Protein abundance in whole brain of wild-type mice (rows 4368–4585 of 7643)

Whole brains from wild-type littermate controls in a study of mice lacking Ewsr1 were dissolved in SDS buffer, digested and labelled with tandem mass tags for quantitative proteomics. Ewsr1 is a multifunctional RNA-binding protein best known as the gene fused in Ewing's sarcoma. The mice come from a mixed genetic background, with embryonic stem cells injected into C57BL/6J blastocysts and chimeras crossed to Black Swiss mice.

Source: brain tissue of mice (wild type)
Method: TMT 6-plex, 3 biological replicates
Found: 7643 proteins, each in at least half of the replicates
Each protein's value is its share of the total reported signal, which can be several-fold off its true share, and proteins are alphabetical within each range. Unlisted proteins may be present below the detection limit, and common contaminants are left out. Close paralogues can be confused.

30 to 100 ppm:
Acad12
Adck5
Atp9b
Bud31
Cdh6
Cdh8
Cnot11
Commd8
Cpeb2
Csmd1
Ctbp2
Ctif
Cul9
Elp6
Fam107a
Fam217b
Fam63a
Gorab
Gria3
Hace1
Ift81
Inpp5b
Kank3
Kbtbd4
Kcnj16
Klhl9
Lpcat4
Mbnl2
Metap1
Mkln1
Mrpl24
Mrpl38
Ndufb2
Pcmtd1
Phf20l1
Pir
Ppox
Rbm8a
Rps27
Slc12a9
Slc27a2
Smc5
Stk11
Sult1d1
Tapt1
Tpgs1
Trappc2l
Zswim8

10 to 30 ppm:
6330403A02Rik
9030617O03Rik
Abcc4
Abhd11
Abtb3
Actbl2
Aftph
Amigo1
Amot
Angel2
Ankrd34b
Ash2l
Atg101
AW551984
Bckdhb
Bgn
Bicd2
Brap
Cars2
Ccdc12
Cdk19
Cds1
Cfap20
Cfh
Chd2
Chdh
Cobl
Commd7
Cplx3
Cpne9
Csnk1g1
Ctcf
Cth
Ctsz
Custos
Cxadr
Cyp51a1
Ddn
Dennd4c
Dennd5a
Dhcr7
Dnajc24
Dock5
Dpy19l1
Ears2
Eepd1
Eif4e2
Elac2
Entpd3
Fam107b
Far1
Fut8
Galnt16
Gan
Gatm
Gcsh
Gh1
Gng5
GOLGA7B
Gramd4
Gstt3
Gtf3c1
Gtf3c4
Hm13
Inpp4b
Irf2bp1
Itga3
Jph4
Kcnd3
Klhl3
Krit1
Large1
Ldhd
Lpp
Lrfn1
Lrfn2
Lrrtm1
Lrrtm2
Lsm6
Lysmd1
Mapk8ip1
Mboat2
Megf9
Mgrn1
Mkrn2
Mlst8
Mrpl16
Mrps17
Mrps26
Mtcl2
Mterf2
Mvb12b
Nab2
Nat14
ND1
Neto2
Nrxn3
Nup37
Nup58
Pcdhgc5
Phaf1
Plekha2
Pnck
Polr2g
Ppip5k2
Ppp2r2d
Prickle1
Prps2
Psmg2
Ptar1
Ptpn13
Ptrh2
Rab27a
Rabepk
Rbm15b
Rcc1
Ripor1
Rmnd5a
Rrs1
Rusf1
Sdc4
Sdhaf2
Sdhc
Sephs1
Sephs2
Shf
Slc14a1
Slc16a7
Slc25a35
Slc4a1ap
Slc5a3
Slco1c1
Slirp
Slitrk5
Smpd4
Sntb2
Snx18
Sra1
Stx3
Stxbp2
Sugp1
Syt11
Taf15
Tlk2
Tmcc3
Tmed4
Tmem201
Tmem223
Tmem266
Tmem87a
Tnpo1
Trir
Trmt1
Trmt6
Tspyl4
Ube2j1
Ulk3
Unk
Urgcp
Usp54
Vps37a
Vps37b
Wdr81
Wwc2
Xdh
Yeats4
Ythdc1
Zc3h4
Zmynd11
Zpr1